== Mus musculus Prolyl-tRNA synthetase associated domain-containing protein 1 (Prorsd1) ==

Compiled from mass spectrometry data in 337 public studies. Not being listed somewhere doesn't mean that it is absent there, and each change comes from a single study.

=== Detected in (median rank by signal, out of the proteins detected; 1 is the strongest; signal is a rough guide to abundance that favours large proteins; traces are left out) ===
• neocortex	no. 220 of 5100 (1 study)
• MIN6 cells	no. 460 of 8300 (1 study)
• mast cells	no. 1200 of 6600 (1 study)
• Paneth cells (Mus musculus with Salmonella enterica)	no. 1000 of 4600 (1 study)
• marginal zone B cells	no. 1100 of 4900 (1 study)
• splenic marginal zone B cells	no. 1100 of 4900 (1 study)
• Paneth cells	no. 1100 of 4600 (1 study)
• intestinal crypts	no. 1100 of 4100 (1 study)
• peritoneal macrophages	no. 1600 of 6800 (1 study)
• reticulocytes	no. 900 of 2000 (1 study)
• pre-B cells	no. 1100 of 3000 (2 studies, 510 to 1700)
• splenic red pulp macrophages	no. 1700 of 6400 (1 study)
• nucleus accumbens	no. 1600 of 5400 (1 study)
• hematopoietic progenitor cells	no. 1800 of 6600 (1 study)
• muscle	no. 1300 of 3500 (1 study)
• Hoxb8-derived macrophages	no. 1600 of 5100 (2 studies, 1000 to 2200)
• pancreas	no. 2000 of 7400 (2 studies, 1900 to 2100)
• B cells	no. 1800 of 6000 (3 studies, 1500 to 4100)
• gonadal adipose tissue	no. 1900 of 6400 (1 study)
• spleen	no. 2100 of 7500 (9 studies, middle half 1800 to 2200)
• large intestine	no. 2100 of 7300 (1 study)
• quadriceps muscle	no. 1600 of 4200 (2 studies, 1300 to 1900)
• gastrocnemius muscle	no. 1600 of 4100 (3 studies, 740 to 1800)
• lung fibroblasts	no. 2100 of 7100 (1 study)
• skeletal muscle	no. 1600 of 3700 (12 studies, middle half 1200 to 1700)
• femur	no. 2100 of 6200 (1 study)
• skin fibroblasts	no. 1900 of 5400 (1 study)
• left atrium	no. 2000 of 5500 (1 study)
• E0771 cells	no. 2100 of 6000 (1 study)
• glomerulus	no. 2100 of 6300 (3 studies, 2100 to 3500)
• microglia	no. 2100 of 6100 (6 studies, 1700 to 3000)
• bone marrow	no. 2400 of 7600 (2 studies, 2000 to 2800)
• intestine	no. 2400 of 7800 (2 studies, 2000 to 2800)
• rectus femoris muscle	no. 1400 of 2700 (1 study)
• forearm bone	no. 2200 of 6400 (1 study)
• pelvis	no. 2200 of 6100 (1 study)
• primary hepatocytes	no. 2000 of 4900 (2 studies, 1100 to 2800)
• activated B cells	no. 2500 of 7800 (2 studies, 2200 to 2800)
• immortalized bone marrow-derived macrophages	no. 1800 of 3900 (4 studies, 1400 to 3600)
• Hoxb8 progenitor cells	no. 2000 of 4800 (1 study)
• Hoxb8-derived neutrophils	no. 1800 of 3900 (1 study)
• aorta	no. 1900 of 4400 (3 studies, 1200 to 2500)
• spleen T cells	no. 1700 of 3300 (1 study)
• glomeruli	no. 2900 of 9700 (1 study)
• heart	no. 2000 of 4500 (20 studies, middle half 1700 to 2600)
• bone marrow neutrophils	no. 1900 of 4100 (2 studies, 1400 to 2400)
• soleus muscle	no. 2000 of 4500 (6 studies, 1100 to 3300)
• preCFU-E bone marrow progenitors	no. 2000 of 4400 (1 study)
• tibialis anterior muscle	no. 1300 of 1900 (2 studies)
• muscle-tendon junction	no. 1700 of 3400 (1 study)
• spleen B cells	no. 2200 of 5300 (1 study)
• colon	no. 2400 of 6100 (6 studies, 700 to 4300)
• lung neutrophils	no. 2000 of 4200 (1 study)
• pancreatic islets	no. 2400 of 5900 (3 studies, 1600 to 2700)
• subcutaneous white adipose tissue	no. 2400 of 6100 (3 studies, 1900 to 3000)
• sublingual gland	no. 1900 of 3900 (1 study)
• bone marrow pro/pre-B cells	no. 2000 of 4200 (1 study)
• epididymal white adipose tissue	no. 2500 of 6200 (3 studies, 2400 to 3300)
• heart left ventricle	no. 2200 of 4600 (2 studies, 1800 to 2600)
• stomach	no. 2800 of 7700 (3 studies, 2300 to 2900)
• T-cell blasts	no. 2100 of 4100 (1 study)
• prostate	no. 1800 of 3100 (2 studies)
• AML12 cells	no. 2500 of 5800 (2 studies)
• pancreatic epithelial cells	no. 2400 of 5400 (1 study)
• cultured microglia	no. 2800 of 7000 (1 study)
• Ba/F3 cells	no. 2500 of 5300 (2 studies, 2200 to 2700)
• sperm	no. 2200 of 4200 (1 study)
• pluripotent stem cells	no. 2800 of 7000 (1 study)
• naive CD4+ T cells	no. 1900 of 3100 (1 study)
• preosteoclasts	no. 2500 of 5600 (1 study)
• fetal liver HSPCs	no. 2100 of 3800 (1 study)
• lens	no. 1900 of 3200 (1 study)
• liver	no. 2500 of 5300 (60 studies, middle half 2200 to 3200)
• left ventricle	no. 2400 of 4800 (5 studies, 1600 to 2600)
• hepatocytes	no. 2600 of 5800 (2 studies, 870 to 4400)
• CD8+ T cells	no. 2900 of 6900 (8 studies, middle half 2700 to 3100)
• blood progenitor cells	no. 3200 of 8300 (1 study)
• right ventricle	no. 2500 of 4900 (3 studies, 2000 to 2600)
• submandibular gland	no. 2200 of 3900 (1 study)
• AML cells	no. 2700 of 5600 (1 study)
• peritoneal exudate cells	no. 2500 of 4700 (1 study)
• kidney	no. 3000 of 6600 (13 studies, middle half 2400 to 3300)
• BV-2 cells	no. 2900 of 6200 (3 studies, 2900 to 3500)
• thymus	no. 3300 of 7800 (3 studies, 1800 to 4100)
• natural killer cells	no. 2500 of 4600 (2 studies, 2300 to 2800)
• brown adipose tissue	no. 2900 of 6000 (4 studies, 2700 to 3900)
• brain endothelial cells	no. 3200 of 7200 (1 study)
• blastocyst	no. 2500 of 4400 (3 studies, 1300 to 3400)
• right atrium	no. 2800 of 5500 (2 studies, 2000 to 3700)
• Hepa 1-6 cells	no. 3000 of 6100 (2 studies, 2300 to 3600)
• pancreatic cancer organoids	no. 2700 of 5100 (1 study)
• calvaria	no. 2600 of 4600 (1 study)
• RAW264.7 cells	no. 2800 of 5300 (3 studies, 2600 to 3400)
• embryonic stem cells	no. 2800 of 5100 (18 studies, middle half 2400 to 3100)
• paw skin	no. 3300 of 6900 (2 studies, 2400 to 4200)
• sciatic nerve	no. 3200 of 6700 (4 studies, 2600 to 4000)
• embryonic fibroblasts	no. 3200 of 6400 (14 studies, middle half 2400 to 4100)
• preMegE bone marrow progenitors	no. 2600 of 4200 (1 study)
• naive CD8+ T cells	no. 2600 of 4300 (1 study)
• N9 microglia	no. 3200 of 6300 (1 study)
• bone marrow-derived macrophages	no. 3100 of 5800 (4 studies, 2000 to 4300)
• retina	no. 3300 of 6800 (2 studies, 2500 to 4100)
• lung	no. 3200 of 6500 (12 studies, middle half 2800 to 3600)
• mini-oocytes	no. 3200 of 6000 (1 study)
• visceral adipose tissue	no. 3800 of 8700 (1 study)
• spermatocytes	no. 3400 of 7000 (1 study)
• cecum	no. 2700 of 4200 (1 study)
• C2C12 myotubes	no. 3000 of 5300 (2 studies, 1100 to 4900)
• reprogrammed hepatocytes	no. 2600 of 3800 (1 study)
• subcutaneous adipose tissue	no. 3900 of 8700 (1 study)
• γδT17 cells	no. 3300 of 6100 (1 study)
• calvarial osteoblasts	no. 3000 of 4800 (1 study)
• astrocytes	no. 3500 of 6800 (2 studies, 3000 to 4000)
• leukemia stem cells	no. 3300 of 6100 (2 studies, 1900 to 4700)
• BMA3.1A7 cells	no. 3200 of 5500 (1 study)
• cortical astrocytes	no. 3500 of 6500 (1 study)
• ML-1 cells	no. 3600 of 7000 (1 study)
• NSC-34 cells	no. 3400 of 6300 (1 study)
• Th2 cells	no. 3700 of 7200 (1 study)
• alveolar macrophages	no. 2800 of 4000 (1 study)
• posterior presomitic mesoderm	no. 3800 of 7400 (1 study)
• spermatogonia	no. 3400 of 5900 (2 studies, 3000 to 3800)
• CD4+ T cells	no. 3700 of 7100 (7 studies, 2100 to 5100)
• gastruloids	no. 3100 of 5000 (1 study)
• lung tumor	no. 3000 of 4400 (1 study)
• neuroblastoma tumor	no. 4000 of 8200 (2 studies, 2700 to 5400)
• MutuDC cells	no. 3600 of 6400 (1 study)
• muscle stem cells	no. 3400 of 5900 (2 studies, 2800 to 4000)
• bEnd.3 cells	no. 3300 of 5600 (1 study)
• activated splenocytes	no. 3200 of 5000 (1 study)
• mIMCD3 cells	no. 3400 of 5500 (1 study)
• gonadal white adipocytes	no. 4000 of 7600 (1 study)
• head	no. 3500 of 5800 (1 study)
• B16-F10 cells	no. 3900 of 7400 (1 study)
• small cell lung cancer cells	no. 3500 of 5700 (1 study)
• somites	no. 4000 of 7500 (1 study)
• embryo	no. 3500 of 5700 (1 study)
• adipose tissue	no. 3700 of 6500 (1 study)
• fibroblasts	no. 3700 of 6400 (2 studies, 2600 to 4900)
• pericytes	no. 3300 of 5000 (1 study)
• T cells	no. 3700 of 6100 (3 studies, 2700 to 3700)
• hypothalamus	no. 3900 of 6700 (4 studies, 2200 to 4900)
• diaphragm	no. 3700 of 6100 (1 study)
• retinal progenitor cells	no. 3300 of 4700 (1 study)
• ovary	no. 4000 of 6900 (2 studies, 3900 to 4000)
• anterior presomitic mesoderm	no. 4200 of 7500 (1 study)
• cerebellum	no. 3800 of 5700 (2 studies, 3800 to 3900)
• LM3 cells	no. 3900 of 5800 (1 study)
• cytotoxic T cells	no. 3800 of 5700 (2 studies, 3600 to 4100)
• primary myoblasts	no. 4000 of 6000 (1 study)
• IMG microglial cells	no. 4500 of 7700 (2 studies, 3900 to 5100)
• colon epithelial cells	no. 4300 of 6800 (1 study)
• dorsal root ganglion	no. 4800 of 8800 (2 studies, 4800 to 4900)
• cerebral cortex	no. 4200 of 6500 (2 studies, 4000 to 4400)
• lymph node T cells	no. 4400 of 7000 (1 study)
• forebrain	no. 4600 of 7600 (1 study)
• testis	no. 4700 of 7800 (4 studies, 1000 to 5800)
• Th17 cells	no. 4200 of 6000 (1 study)
• brain	no. 5300 of 8900 (4 studies, 4400 to 6100)
• spinal cord macrophages	no. 5200 of 8400 (1 study)
• intestinal epithelial cells	no. 4800 of 7300 (1 study)
• round spermatids	no. 4700 of 7000 (1 study)
• C2C12 cells	no. 5000 of 7200 (1 study)
• thalamus	no. 5500 of 8800 (1 study)
• embryo head	no. 5000 of 7400 (1 study)
• pancreatic cancer cells	no. 5000 of 7100 (1 study)
• hepatoma cells	no. 5900 of 8600 (1 study)

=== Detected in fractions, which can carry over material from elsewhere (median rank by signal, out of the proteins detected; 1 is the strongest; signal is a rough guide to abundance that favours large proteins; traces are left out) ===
• kidney, nuclear extract	no. 1100 of 7200 (1 study)
• liver, nuclear extract	no. 1400 of 6500 (1 study)
• bone marrow, cytoplasm	no. 1600 of 7300 (1 study)
• lung, nuclear extract	no. 1700 of 7400 (1 study)

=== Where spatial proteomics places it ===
• cytoplasm	liver

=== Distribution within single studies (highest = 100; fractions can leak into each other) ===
• liver 100, kidney 74, brain 37
• skeletal muscle 100, heart 44, liver 31, kidney 29, down to brain 6
• sciatic nerve 100, paw skin 56, dorsal root ganglion 43, dorsal spinal cord 37
• fractions of neural stem cells: cytosol 100, whole 55, nucleus 8

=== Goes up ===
• TLR9 ligand added vs none, in Rock1 knockout B cells stimulated with anti-IgM and anti-CD40, in splenic CD23+ B cells from mice, purified and stimulated in vitro: 1.3x (n=4)
• blastocyst vs full-grown oocyte, in blastocysts from C57BL/6J female x PWK/PhJ male mice, cultured in vitro from 8-cell embryos vs full-grown oocytes of C57BL/6J female mice: quantified only in Blastocyst (n=2)
• FOXO inhibitor vs none, both under mTOR inhibitor for 5 days, in single pre-implantation mouse embryos: 1.7x (n=4)
• 48 h vs 0 h, in mouse embryonic stem cell-derived gastruloids: 1.6x (n=3)
• 72 h vs 0 h, in mouse embryonic stem cell-derived gastruloids: 1.5x (n=3)
• Bud23 knockout (Mck-Cre) vs Cre-negative littermate control, in hearts of 26-day-old Bud23 fl/fl mice: quantified only in Bud23 knockout (n=3)
• heterozygous Chchd10 mutant knock-in vs wild type, in heart tissue of mice: 1.3x (n=4)
• postnatal day 30 vs postnatal day 1, wild type, in whole lenses of postnatal day 30 C57BL/6J mice vs whole lenses of postnatal day 1 C57BL/6J mice: 1.7x (n=3)
• hepatocyte Tsc1 knockout with RagA GTP vs wild type, in livers of adult female mice after 24 h fasting: 1.3x (n=4)
• Neisseria OMVs (50 µg/mL, 24 h) vs PBS, in mouse macrophages in culture: 1.8x (n=3)
• IL-4 vs untreated, in cultured primary mouse mast cells: 2x (n=4)
• IgE and IL-4 vs untreated, in cultured primary mouse mast cells: 2.1x (n=4)
• IgE and IL-33 vs untreated, in cultured primary mouse mast cells: 1.7x (n=4)
• IL-4 and IL-33 vs untreated, in cultured primary mouse mast cells: 3.1x (n=4)
• IgE, IL-4 and IL-33 vs untreated, in cultured primary mouse mast cells: 2.6x (n=4)
• IFN-γ and LPS (24 h) vs untreated, in mouse RAW264.7 macrophage cell line: 2.1x (n=3, technical repeats)

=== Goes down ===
• LPS + IL-4 stimulation vs naive, in primary B cells from mouse lymph nodes, activated in culture: 4x (n=3)
• LPS and IL-4 (24 h) vs naive, in CD19+ B cells sorted from lymph nodes of adult C57BL/6 mice: 4.9x (n=3)
• anti-CD40 + IL-4 (40 h) vs naive, in B cells purified from lymph nodes of adult C57BL/6 mice: 3.6x (n=3)
• anti-IgM (40 h) vs naive, in B cells purified from lymph nodes of adult C57BL/6 mice: 2x (n=3)
• anti-IgM + anti-CD40 (40 h) vs naive, in B cells purified from lymph nodes of adult C57BL/6 mice: 2.4x (n=3)
• anti-IgM + anti-CD40 + IL-4 (40 h) vs naive, in B cells purified from lymph nodes of adult C57BL/6 mice: 3.2x (n=3)
• anti-IgM + IL-4 (40 h) vs naive, in B cells purified from lymph nodes of adult C57BL/6 mice: 3.3x (n=3)
• leukemia with homozygous mutant IL7R vs control pro/pre-B cells, in sorted CD45-intermediate B220-intermediate IgM-negative pro- and pre-B cell precursors from bone marrow of mice: 2x (n=3)
• Psme3 siRNA vs control luciferase siRNA, in mouse C2C12 myoblast cells: 1.5x (n=2)
• CD3/CD28 stimulation for 48 h vs not stimulated, Foxk1 knockout, in CD8+ T cells from wild-type mice: 2.1x (n=4)
• DSS colitis day 80 vs healthy, in decellularized extracellular matrix of colon from mice: 5.1x (n=5)
• wild-type C. rodentium-attached cells (6 dpi) vs uninfected, in EpCAM+ colonic epithelial cells sorted from distal colon of C57BL/6 mice: 2x (n=3)
• CRM12 C. rodentium-attached cells (6 dpi) vs uninfected, in EpCAM+ colonic epithelial cells sorted from distal colon of C57BL/6 mice: 1.7x (n=3)
• C. rodentium-attached vs non-attached cells, CRM12 infection at 6 dpi, in EpCAM+ colonic epithelial cells sorted from distal colon of C57BL/6 mice: 1.6x (n=3)
• microgravity vs artificial 1 g, both during spaceflight, in femoral diaphysis of C57BL/6J mice flown on the International Space Station: 3.3x (n=5)
• unilateral ureteral obstruction vs sham operation, in kidney of adult mice: 1.8x (n=5)
• 24 h activation with anti-CD3/CD28 vs resting, young mice, in naive CD4+ T cells purified from spleens of mice: 2x (n=3)
• zygotene vs leptotene spermatocytes, in sorted male germ cells from mouse testis: 1.5x (n=3)

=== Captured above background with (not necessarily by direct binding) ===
• HA-IKZF1 wild-type pull-down vs control cells pull-down, in anti-HA pull-downs from mouse B3 pre-B cells: 14x (n=3)

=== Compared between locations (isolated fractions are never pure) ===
• kidney vs brain, in Mus musculus: 1.9x higher (n=2)
• liver vs brain, in Mus musculus: 2.7x higher (n=2)
• nucleus vs whole cell input, in mouse neural stem cells: 7.2x lower (n=4)
• nucleus vs cytosol, in mouse neural stem cells: 13x lower (n=4)
• pDC vs cDC2, in Mus musculus: 9.7x higher (n=4)
• CD8+ vs CD4+ T-cell blast lysate, in Mus musculus T-cell blasts: 1.6x lower (n=3)

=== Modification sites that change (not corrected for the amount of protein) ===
• Y60 phosphotyrosine (Q9D820): Fgfr2 lacking exon 18 vs full-length Fgfr2, in mouse NMuMG mammary epithelial cells stably expressing the indicated construct: 1.7x lower (n=3)